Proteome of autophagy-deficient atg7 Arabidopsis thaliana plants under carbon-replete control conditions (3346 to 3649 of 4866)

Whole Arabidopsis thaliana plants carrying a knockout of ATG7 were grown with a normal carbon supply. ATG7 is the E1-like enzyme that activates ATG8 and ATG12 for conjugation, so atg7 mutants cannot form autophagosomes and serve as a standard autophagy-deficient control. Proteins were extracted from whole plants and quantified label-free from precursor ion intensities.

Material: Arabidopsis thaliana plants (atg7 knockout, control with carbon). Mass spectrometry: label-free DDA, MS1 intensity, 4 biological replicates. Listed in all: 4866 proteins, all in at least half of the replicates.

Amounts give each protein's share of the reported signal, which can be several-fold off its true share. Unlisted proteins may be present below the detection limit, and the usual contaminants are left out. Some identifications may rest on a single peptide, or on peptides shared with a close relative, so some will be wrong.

rank,symbol,accession,name,abundance (ppm)
3346,GYRBC,Q9SS38,"DNA gyrase subunit B, chloroplastic",5.1
3347,At1g44835,AT1G44835,YbaK/aminoacyl-tRNA synthetase-associated domain-containing protein,5.1
3348,CESA7,Q9SWW6,Cellulose synthase A catalytic subunit 7 [UDP-forming],5.1
3349,At5g19485,AT5G19485,Translation initiation factor eIF2B subunit gamma,5.1
3350,BHLH125,Q9LQ08,Transcription factor bHLH125,5.1
3351,At5g53620,AT5G53620,DUF7725 domain-containing protein,5.1
3352,At3g25750,Q9LS04,Putative F-box protein At3g25750,5.1
3353,GGH3,Q9ZV85,Probable gamma-glutamyl hydrolase 3,5.1
3354,PECT1,Q9ZVI9,Ethanolamine-phosphate cytidylyltransferase,5.1
3355,AT2G32180.1,AT2G32180.1,plastid transcriptionally active 18,5
3356,TL29,P82281,"Thylakoid lumenal 29 kDa protein, chloroplastic",5
3357,At4g15640,AT4G15640,Adenylyl cyclase,5
3358,TKPR2,Q9CA28,Tetraketide alpha-pyrone reductase 2,5
3359,TET8,Q8S8Q6,Tetraspanin-8,5
3360,At1g21400,Q9LPL5,"2-oxoisovalerate dehydrogenase subunit alpha 1, mitochondrial",5
3361,At5g67220,AT5G67220,tRNA-dihydrouridine(16/17) synthase [NAD(P)(+)],5
3362,TH1,Q5M731,"Thiamine biosynthetic bifunctional enzyme TH1, chloroplastic",5
3363,AGT3,Q94AL9,"Alanine--glyoxylate aminotransferase 2 homolog 2, mitochondrial",5
3364,LSM1B,Q8LFL8,Sm-like protein LSM1B,5
3365,COG3,F4HQ84,Conserved oligomeric Golgi complex subunit 3,5
3366,ADF6,Q9ZSK2,Actin-depolymerizing factor 6,5
3367,At1g73940,AT1G73940,(thale cress) hypothetical protein,5
3368,UGLYAH,Q8GXV5,(S)-ureidoglycine aminohydrolase,5
3369,AT1G56200.1,AT1G56200.1,"glucose sensitive mutant 3, embryo defective 1303",5
3370,TMK1,P43298,Receptor protein kinase TMK1,5
3371,NCER1,F4HQM3,Neutral ceramidase 1,5
3372,At4g27130,P41568,Protein translation factor SUI1 homolog 1,5
3373,At1g15230,AT1G15230,Uncharacterized protein,5
3374,SCPL7,Q9SQX6,Serine carboxypeptidase-like 7,5
3375,ARF3,P40940,ADP-ribosylation factor 3,4.9
3376,At1g75460,AT1G75460,ATP-dependent protease La (LON) domain protein,4.9
3377,At1g75210,AT1G75210,"Cytosolic IMP-GMP specific 5-nucleotidase, putative",4.9
3378,AGD7,O80925,ADP-ribosylation factor GTPase-activating protein AGD7,4.9
3379,CYP71B23,Q9LTM0,Cytochrome P450 71B23,4.9
3380,HIR2,Q9CAR7,Hypersensitive-induced response protein 2,4.9
3381,At5g11900,AT5G11900,Translation machinery-associated protein 22,4.9
3382,OST1A,Q9SFX3,Dolichyl-diphosphooligosaccharide--protein glycosyltransferase subunit 1A,4.9
3383,At1g50570,AT1G50570,At1g50570,4.9
3384,At2g32600,AT2G32600,At2g32600/T26B15.16,4.9
3385,KPHMT2,Q9M315,"3-methyl-2-oxobutanoate hydroxymethyltransferase 2, mitochondrial",4.9
3386,At2g19790,O82201,AP-4 complex subunit sigma,4.9
3387,ACER,Q94IB9,Alkaline ceramidase,4.9
3388,TIM8,Q9XGY4,Mitochondrial import inner membrane translocase subunit TIM8,4.9
3389,KLCR1,O81629,Protein KINESIN LIGHT CHAIN-RELATED 1,4.9
3390,At5g01800,AT5G01800,Pulmonary surfactant-associated protein B,4.9
3391,ATG3,Q0WWQ1,Autophagy-related protein 3,4.9
3392,ACA4,O22218,"Calcium-transporting ATPase 4, plasma membrane-type",4.9
3393,At1g04430,Q940J9,Probable methyltransferase PMT8,4.8
3394,PVA11,Q8VZ95,Vesicle-associated protein 1-1,4.8
3395,At5g49980,Q9LTX2,Transport inhibitor response 1-like protein,4.8
3396,At3g01790,AT3G01790,At1g01640,4.8
3397,AGP31,Q9FZA2,Non-classical arabinogalactan protein 31,4.8
3398,At2g43180,AT2G43180,Phosphoenolpyruvate carboxylase family protein,4.8
3399,At1g77122,AT1G77122,At1g77122,4.8
3400,OBAP2A,Q941A4,Oil body-associated protein 2A,4.8
3401,AT3G61820.1,AT3G61820.1,,4.8
3402,HULK2,F4IN78,Protein HUA2-LIKE 2,4.8
3403,CYS7,Q8LC76,Cysteine proteinase inhibitor 7,4.8
3404,BIA1,O23393,BAHD acyltransferase BIA1,4.8
3405,At1g32160,AT1G32160,At1g32160/F3C3_6,4.8
3406,GSTU24,Q9SHH6,Glutathione S-transferase U24,4.8
3407,EXLA1,Q9LZT4,Expansin-like A1,4.8
3408,ORC1A,Q710E8,Origin of replication complex subunit 1A,4.8
3409,DCP5,Q9C658,Protein decapping 5,4.8
3410,AT3G55200.1,AT3G55200.1,"spliceosome-associated protein 130 a, Arabidopsis thaliana spliceosome-associated protein 130 a",4.8
3411,TIC55,Q9SK50,"Protein TIC 55, chloroplastic",4.8
3412,ORRM2,Q9FIU6,"Organelle RRM domain-containing protein 2, mitochondrial",4.8
3413,At5g15980,Q8LPF1,Small ribosomal subunit protein mS81 (rPPR8),4.8
3414,At1g68730,AT1G68730,DNL-type domain-containing protein,4.8
3415,UGT89B1,Q9C9B0,Flavonol 3-O-glucosyltransferase UGT89B1,4.7
3416,B'BETA,O04376,Serine/threonine protein phosphatase 2A 57 kDa regulatory subunit B' beta isoform,4.7
3417,PER42,Q9SB81,Peroxidase 42,4.7
3418,TOM7-1,Q9ASY8,Mitochondrial import receptor subunit TOM7-1,4.7
3419,CTR1,Q05609,Serine/threonine-protein kinase CTR1,4.7
3420,ACP2,P25701,"Acyl carrier protein 2, chloroplastic",4.7
3421,CPK9,Q38868,Calcium-dependent protein kinase 9,4.7
3422,TPC1,Q94KI8,Two pore calcium channel protein 1,4.7
3423,AHA3,P20431,"ATPase 3, plasma membrane-type",4.7
3424,RAR1,Q9SE33,Cysteine and histidine-rich domain-containing protein RAR1,4.7
3425,RPSaB,Q8H173,Small ribosomal subunit protein uS2y,4.7
3426,CEQORH,Q9SV68,Chloroplast envelope quinone oxidoreductase homolog,4.7
3427,CPSF73-I,Q9C952,Cleavage and polyadenylation specificity factor subunit 3-I,4.7
3428,At2g33600,AT2G33600,CCR(Cinnamoyl coA:NADP oxidoreductase)-like 2,4.7
3429,LTPG5,Q9LJ86,Non-specific lipid transfer protein GPI-anchored 5,4.6
3430,SYCO,F4IPY2,"Cysteine--tRNA ligase, chloroplastic/mitochondrial",4.6
3431,RBX1A,Q940X7,RING-box protein 1a,4.6
3432,At2g32170,AT2G32170,Uncharacterized protein At2g32170,4.6
3433,At4g20830,Q9SVG4,Berberine bridge enzyme-like 19,4.6
3434,atpI,P56758,"ATP synthase subunit a, chloroplastic",4.6
3435,LARP1A,Q940X9,La-related protein 1A,4.6
3436,At5g12320,AT5G12320,(thale cress) hypothetical protein,4.6
3437,At3g63000,Q9LYC2,NPL4-like protein 1,4.6
3438,PRA1B1,Q9LYN0,PRA1 family protein B1,4.6
3439,At1g22800,O80543,"Putative methyltransferase At1g22800, mitochondrial",4.5
3440,At5g27820,AT5G27820,(thale cress) hypothetical protein,4.5
3441,BOR3,Q93Z13,Probable boron transporter 3,4.5
3442,At3g07030,AT3G07030,Alba DNA/RNA-binding protein,4.5
3443,At1g76060,AT1G76060,"COMPLEX I ASSEMBLY FACTOR 1, EMBRYO DEFECTIVE 1793",4.5
3444,At4g36680,Q9M065,Small ribosomal subunit protein mL103 (rPPR7),4.5
3445,ACT,Q9FNP9,Agmatine coumaroyltransferase,4.5
3446,CRR7,Q9FL87,"Protein CHLORORESPIRATORY REDUCTION 7, chloroplastic",4.5
3447,CXE13,Q9SMM9,Probable carboxylesterase 13,4.5
3448,TIP2-2,Q41975,Probable aquaporin TIP2-2,4.5
3449,At5g27560,AT5G27560,"DUF1995 domain protein, putative (DUF1995)",4.5
3450,SDF2,Q93ZE8,Stromal cell-derived factor 2-like protein,4.5
3451,At5g42720,AT5G42720,"Beta-1,3-glucanase-like protein",4.5
3452,At2g33630,AT2G33630,3-beta hydroxysteroid dehydrogenase/isomerase domain-containing protein,4.5
3453,AT1G27540.1,AT1G27540.1,F-Box/DUF295 Brassiceae-specific 2,4.5
3454,At4g28360,AT4G28360,Large ribosomal subunit protein uL22c,4.5
3455,At3g25290,Q9LSE7,Cytochrome b561 and DOMON domain-containing protein At3g25290,4.5
3456,NAGLU,Q9FNA3,Alpha-N-acetylglucosaminidase,4.5
3457,CSN6B,Q8W1P0,COP9 signalosome complex subunit 6b,4.5
3458,AT1G51850.2,AT1G51850.2,stress induced factor 2,4.5
3459,ISA1,O04196,"Isoamylase 1, chloroplastic",4.5
3460,RPL2-C,Q8VZU4,"Large ribosomal subunit protein uL2my, C-terminal part",4.5
3461,At2g27010,AT2G27010,"cytochrome P450, family 705, subfamily A, polypeptide 9",4.5
3462,At1g30820,AT1G30820,CTP synthase 1,4.5
3463,At1g36320,AT1G36320,Uncharacterized protein,4.4
3464,KIN11,P92958,SNF1-related protein kinase catalytic subunit alpha KIN11,4.4
3465,At3g01850,AT3G01850,Ribulose-phosphate 3-epimerase,4.4
3466,rpoC1,P56763,DNA-directed RNA polymerase subunit beta',4.4
3467,At5g42220,AT5G42220,AT5g42220/K5J14_2,4.4
3468,GN,Q42510,ARF guanine-nucleotide exchange factor GNOM,4.4
3469,UPL6,Q8RWB8,E3 ubiquitin-protein ligase UPL6,4.4
3470,BOLA1,Q682I1,"Protein BOLA1, chloroplastic",4.4
3471,ACLA-2,O22718,ATP-citrate synthase alpha chain protein 2,4.4
3472,At5g49210,AT5G49210,AT5g49210/K21P3_8,4.4
3473,AT5G42090.1,AT5G42090.1,,4.4
3474,At1g55160,AT1G55160,WAS/WASL-interacting family protein,4.3
3475,HAG3,Q93ZR1,Elongator complex protein 3,4.3
3476,At1g69340,AT1G69340,(thale cress) hypothetical protein,4.3
3477,At1g76810,AT1G76810,Translation initiation factor IF-2 like protein,4.3
3478,FLA17,Q66GR0,Fasciclin-like arabinogalactan protein 17,4.3
3479,At3g07640,AT3G07640,(thale cress) hypothetical protein,4.3
3480,AT1G75388.1,AT1G75388.1,conserved peptide upstream open reading frame 5,4.3
3481,At5g11420,Q9LYE7,BIIDXI-like protein At5g11420,4.3
3482,FAX3,Q9ZVH7,"Protein FATTY ACID EXPORT 3, chloroplastic",4.3
3483,At2g20280,Q9SK74,Zinc finger CCCH domain-containing protein 21,4.3
3484,PLC7,Q9LY51,Phosphoinositide phospholipase C 7,4.3
3485,At5g07030,AT5G07030,Peptidase A1 domain-containing protein,4.3
3486,FAMT,Q9FYC4,Farnesoic acid carboxyl-O-methyltransferase,4.3
3487,GCS2,Q84M89,Alpha-glucosidase 2,4.3
3488,ACX1.2,Q9ZQP2,Putative peroxisomal acyl-coenzyme A oxidase 1.2,4.3
3489,AT1G07705.2,AT1G07705.2,Negative on TATA less2a,4.3
3490,DWA2,Q6NPN9,WD repeat-containing protein DWA2,4.2
3491,IPK,Q8H1F7,Isopentenyl phosphate kinase,4.2
3492,At2g03510,AT2G03510,Expressed protein,4.2
3493,At3g59840,AT3G59840,Allyl alcohol dehydrogenase-like protein,4.2
3494,At2g47640,AT2G47640,Small nuclear ribonucleoprotein Sm D2,4.2
3495,VPS3,F4I312,Vacuolar sorting protein 3,4.2
3496,STL2P,Q39221,SEC12-like protein 2,4.2
3497,G6PD4,Q93ZW0,"Inactive glucose-6-phosphate 1-dehydrogenase 4, chloroplastic",4.2
3498,DRP3B,Q8LFT2,Dynamin-related protein 3B,4.2
3499,TYW1,Q8RXN5,S-adenosyl-L-methionine-dependent tRNA 4-demethylwyosine synthase,4.2
3500,At5g16150,Q56ZZ7,Plastidic glucose transporter 4,4.2
3501,At4g02480,AT4G02480,Uncharacterized protein At4g02480,4.2
3502,At1g06060,AT1G06060,LisH and RanBPM domains containing protein,4.2
3503,At5g38660,AT5G38660,ACCLIMATION OF PHOTOSYNTHESIS TO ENVIRONMENT,4.2
3504,AT2G45730.1,AT2G45730.1,tRNA methyltransferase 6,4.2
3505,At5g01210,AT5G01210,AT5g01210/F7J8_190,4.2
3506,GLL23,Q8W4H8,Inactive GDSL esterase/lipase-like protein 23,4.2
3507,At3g19330,Q9LT84,UPF0496 protein At3g19330,4.2
3508,At2g39960,P58684,Signal peptidase complex subunit 2,4.2
3509,PXG4,Q9CAB7,Probable peroxygenase 4,4.1
3510,At1g60080,AT1G60080,Ribosomal RNA-processing protein 43,4.1
3511,KEG,Q9FY48,E3 ubiquitin-protein ligase KEG,4.1
3512,At1g15730,AT1G15730,At1g15730/F7H2_7,4.1
3513,At4g32605,AT4G32605,AT4G32605 protein,4.1
3514,FATA,Q42561,"Oleoyl-acyl carrier protein thioesterase 1, chloroplastic",4.1
3515,KTI12,Q9LMH0,Protein KTI12 homolog,4.1
3516,At1g51560,AT1G51560,CREG-like beta-barrel domain-containing protein,4.1
3517,RHON1,Q94K75,"Rho-N domain-containing protein 1, chloroplastic",4.1
3518,PDIL5-2,Q94F09,Protein disulfide-isomerase 5-2,4.1
3519,PDS5A,B6EUB3,Sister chromatid cohesion protein PDS5 homolog A,4.1
3520,PTAC12,F4IHY7,"Protein PLASTID TRANSCRIPTIONALLY ACTIVE 12, chloroplastic",4.1
3521,At2g37400,AT2G37400,Uncharacterized protein,4.1
3522,At4g15610,Q9FE29,CASP-like protein 1D1,4.1
3523,At1g78820,Q9ZVA1,EP1-like glycoprotein 1,4.1
3524,LRX3,Q9T0K5,Leucine-rich repeat extensin-like protein 3,4.1
3525,At3g20800,AT3G20800,Cell differentiation protein RCD1 homolog,4.1
3526,AT1G70200.1,AT1G70200.1,HIGH PHOTOSYNTHETIC EFFICIENCY 1,4.1
3527,XTH32,Q9SJL9,Probable xyloglucan endotransglucosylase/hydrolase protein 32,4.1
3528,TIC100,Q8LPR8,Protein TIC 100,4
3529,SPP3A,Q93WU4,Probable sucrose-phosphatase 3a,4
3530,At1g48570,AT1G48570,RanBP2-type domain-containing protein,4
3531,SMAP1,Q9T0H2,Small acidic protein 1,4
3532,NIT2,P32962,Nitrilase 2,4
3533,CLH1,O22527,Chlorophyllase-1,4
3534,At5g02590,AT5G02590,Tetratricopeptide repeat (TPR)-like superfamily protein,4
3535,At4g39820,AT4G39820,Uncharacterized protein At4g39820,4
3536,UBC27,Q9FI61,Ubiquitin-conjugating enzyme E2 27,4
3537,At4g17210,O23564,Putative WEB family protein At4g17210,4
3538,TTG1,Q9XGN1,Protein TRANSPARENT TESTA GLABRA 1,4
3539,LQY1,Q8GSJ6,"Protein disulfide-isomerase LQY1, chloroplastic",4
3540,At1g44770,AT1G44770,At1g44770,4
3541,VPS45,O49048,Vacuolar protein sorting-associated protein 45 homolog,4
3542,KINB2,Q9SCY5,SNF1-related protein kinase regulatory subunit beta-2,4
3543,RABG3E,Q9XI98,Ras-related protein RABG3e,4
3544,AT4G02120.2,AT4G02120.2,CTP synthase 3,4
3545,GGH1,Q9SYL6,Gamma-glutamyl hydrolase 1,4
3546,At1g26300,AT1G26300,BSD domain-containing protein,4
3547,At1g42440,AT1G42440,At1g42440/F7F22_7,4
3548,At3g19430,AT3G19430,Late embryogenesis abundant protein-related / LEA protein-like protein,4
3549,At4g04320,AT4G04320,Malonyl-CoA decarboxylase family protein,4
3550,At5g02940,Q8VZM7,Putative ion channel POLLUX-like 1,4
3551,At4g11175,O82499,"Translation initiation factor IF-1, chloroplastic",3.9
3552,At5g65910,AT5G65910,BSD domain-containing protein,3.9
3553,At5g64180,AT5G64180,Tropomyosin,3.9
3554,PRDA1,Q1H5E9,"Protein PEP-RELATED DEVELOPMENT ARRESTED 1, chloroplastic",3.9
3555,RABB1B,Q38922,Ras-related protein RABB1b,3.9
3556,At3g02220,AT3G02220,Small acidic-like protein,3.9
3557,RABA4A,Q9FJN8,Ras-related protein RABA4a,3.9
3558,PAH2,Q9FMN2,Phosphatidate phosphatase PAH2,3.9
3559,HSCB,Q8L7K4,Iron-sulfur cluster co-chaperone protein HscB homolog,3.9
3560,At4g30140,Q9SZW7,GDSL esterase/lipase At4g30140,3.9
3561,At3g07690,Q9S785,"Glycerol-3-phosphate dehydrogenase [NAD(+)] At3g07690, cytosolic",3.9
3562,At3g02420,AT3G02420,AT3g02420/F16B3_5,3.9
3563,APL3,P55231,"Glucose-1-phosphate adenylyltransferase large subunit 3, chloroplastic",3.9
3564,GSTU22,Q8GYM1,Glutathione S-transferase U22,3.9
3565,MCM5,O80786,DNA replication licensing factor MCM5,3.9
3566,ERABP1,P33487,Auxin-binding protein 1,3.9
3567,CYP84A1,Q42600,Cytochrome P450 84A1,3.9
3568,CFM3B,F4JVH1,"CRM-domain containing factor CFM3B, chloroplastic",3.8
3569,At4g22530,AT4G22530,S-adenosyl-L-methionine-dependent methyltransferases superfamily protein,3.8
3570,At5g64270,AT5G64270,Nuclear protein-like,3.8
3571,FKBP16-1,Q944B0,"Peptidyl-prolyl cis-trans isomerase FKBP16-1, chloroplastic",3.8
3572,NUP58,Q8RWH9,Nuclear pore complex protein NUP58,3.8
3573,TFCD,Q8L5R3,Tubulin-folding cofactor D,3.8
3574,WDL4,Q9SJ62,Protein WVD2-like 4,3.8
3575,SYP32,Q9LK09,Syntaxin-32,3.8
3576,RABA2A,O04486,Ras-related protein RABA2a,3.8
3577,LPCAT2,Q9CAN8,Lysophospholipid acyltransferase 2,3.7
3578,AT4G02850.1,AT4G02850.1,D-amino acid racemase1,3.7
3579,EDS1,Q9SU72,Protein EDS1,3.7
3580,UBP4,Q8LAM0,Ubiquitin carboxyl-terminal hydrolase 4,3.7
3581,AIH,Q8GWW7,Agmatine deiminase,3.7
3582,AT4G23820.1,AT4G23820.1,,3.7
3583,AT3G06670.2,AT3G06670.2,"PLATINUM SENSITIVE 2 LIKE, Suppressor of MEK 1",3.7
3584,At1g16870,AT1G16870,Small ribosomal subunit protein mS29,3.7
3585,At2g28360,AT2G28360,SIT4 phosphatase-associated family protein,3.7
3586,DRP1E,Q9FNX5,Phragmoplastin DRP1E,3.7
3587,AT5G42150.1,AT5G42150.1,,3.7
3588,At1g14620,AT1G14620,Large ribosomal subunit protein mL46,3.7
3589,DAPB2,Q8LB01,"4-hydroxy-tetrahydrodipicolinate reductase 2, chloroplastic",3.7
3590,SCPL35,Q9LEY1,Serine carboxypeptidase-like 35,3.7
3591,FLD,Q9CAE3,Protein FLOWERING LOCUS D,3.7
3592,GLN1-5,Q8GXW5,Glutamine synthetase cytosolic isozyme 1-5,3.7
3593,LIS,O22212,U4/U6 small nuclear ribonucleoprotein PRP4-like protein,3.7
3594,LSM7,Q9SI54,Sm-like protein LSM7,3.7
3595,AT5G44470.1,AT5G44470.1,,3.7
3596,PDF2.3,Q9ZUL7,Defensin-like protein 1,3.7
3597,SOT11,Q8RV79,Cytosolic sulfotransferase 11,3.7
3598,At5g51140,Q9LU60,RNA pseudouridine synthase 7,3.7
3599,FTSH10,Q8VZI8,"ATP-dependent zinc metalloprotease FTSH 10, mitochondrial",3.6
3600,At4g39880,AT4G39880,Large ribosomal subunit protein uL23m,3.6
3601,At1g30760,Q93ZA3,Monolignol oxidoreductase AtBBE-like 13,3.6
3602,RANBPM,F4HYD7,Ran-binding protein M homolog,3.6
3603,FAX2,Q94A32,"Protein FATTY ACID EXPORT 2, chloroplastic",3.6
3604,CYP51G1,Q9SAA9,Sterol 14-demethylase,3.6
3605,COL8,Q9M9B3,Zinc finger protein CONSTANS-LIKE 8,3.6
3606,At3g18295,AT3G18295,(thale cress) hypothetical protein,3.6
3607,SARD4,Q9FLY0,Protein SAR DEFICIENT 4,3.6
3608,AT3G58676.1,AT3G58676.1,unknown protein,3.6
3609,At1g12200,Q9FWW9,Flavin-containing monooxygenase FMO GS-OX-like 2,3.6
3610,PGM,Q8GY96,Phosphoglycerate mutase-like protein,3.5
3611,MitHPPK/DHPS,Q9SZV3,"Folate synthesis bifunctional protein, mitochondrial",3.5
3612,At5g45950,Q9FJ41,GDSL esterase/lipase At5g45950,3.5
3613,At5g64830,AT5G64830,Programmed cell death protein 2 C-terminal domain-containing protein,3.5
3614,At5g14450,Q9LY84,GDSL esterase/lipase At5g14450,3.5
3615,At5g44710,AT5G44710,Small ribosomal subunit protein mS33,3.5
3616,At1g13730,AT1G13730,At1g13730,3.5
3617,UGT71C3,Q9LML7,UDP-glycosyltransferase 71C3,3.5
3618,ATR1,Q9SB48,NADPH--cytochrome P450 reductase 1,3.5
3619,ERF084,Q9M8M5,Ethylene-responsive transcription factor ERF084,3.5
3620,AT3G09980.1,AT3G09980.1,ACETYLATED INTERACTING PROTEIN 1,3.5
3621,At1g52510,AT1G52510,(thale cress) hypothetical protein,3.5
3622,SFH6,F4JVA6,Phosphatidylinositol/phosphatidylcholine transfer protein SFH6,3.5
3623,At5g64650,AT5G64650,50S ribosomal protein L17,3.5
3624,TRX1,P29448,Thioredoxin H1,3.5
3625,VAMP713,Q9LFP1,Vesicle-associated membrane protein 713,3.5
3626,At3g51890,F4J5M9,Clathrin light chain 3,3.5
3627,PAE3,O80731,Pectin acetylesterase 3,3.5
3628,PRMT3,Q0WVD6,Probable protein arginine N-methyltransferase 3,3.5
3629,CB5LP,O22704,Cytochrome B5-like protein,3.5
3630,WCRKC2,Q8VZT6,"Thioredoxin-like 3-2, chloroplastic",3.5
3631,At5g58340,AT5G58340,(thale cress) hypothetical protein,3.4
3632,SDN3,Q8RXK2,Small RNA degrading nuclease 3,3.4
3633,KPHMT1,O82357,"3-methyl-2-oxobutanoate hydroxymethyltransferase 1, mitochondrial",3.4
3634,GRF11,Q9S9Z8,14-3-3-like protein GF14 omicron,3.4
3635,NRP2,Q8LC68,NAP1-related protein 2,3.4
3636,PDIL2-2,Q9MAU6,Protein disulfide-isomerase like 2-2,3.4
3637,AMC9,Q9FYE1,Metacaspase-9,3.4
3638,AT4G32210.1,AT4G32210.1,succinate dehydrogenase 3-2,3.4
3639,LBD41,Q9M886,LOB domain-containing protein 41,3.4
3640,At1g30540,AT1G30540,GlcNAc kinase,3.4
3641,ASK4,Q9LNT9,SKP1-like protein 4,3.4
3642,CYP22,Q9ZVJ4,Peptidyl-prolyl cis-trans isomerase CYP22,3.4
3643,At4g21660,AT4G21660,Spliceosome associated protein-like,3.4
3644,At4g15790,AT4G15790,Uncharacterized protein,3.4
3645,At2g03430,AT2G03430,Putative ankyrin,3.4
3646,At2g42320,AT2G42320,Uncharacterized protein At2g42320,3.4
3647,AT5G54760.3,AT5G54760.3,,3.3
3648,At1g60770,O22714,Large ribosomal subunit protein mL101 (rPPR4),3.3
3649,CEP2,Q9STL4,KDEL-tailed cysteine endopeptidase CEP2,3.3